## TCDM_00877 E3 ubiquitin-protein ligase listerin in Trypanosoma cruzi

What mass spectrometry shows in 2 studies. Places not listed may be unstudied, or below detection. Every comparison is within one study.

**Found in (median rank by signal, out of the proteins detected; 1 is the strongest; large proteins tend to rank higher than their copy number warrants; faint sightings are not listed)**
- cultured cells; rank 1400 of 3700 (1 study)

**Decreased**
- Trypanosoma cruzi Sylvio X10 amastigotes purified from infected H9-C2 cardiomyocyte cultures vs Trypanosoma cruzi Sylvio X10 epimastigotes from axenic culture; amastigotes vs epimastigotes: 1.7× (n=4)
- Trypanosoma cruzi Sylvio X10 cell culture-derived trypomastigotes from infected H9-C2 cardiomyocyte cultures vs Trypanosoma cruzi Sylvio X10 epimastigotes from axenic culture; cell-derived trypomastigotes vs epimastigotes: 2.7× (n=4)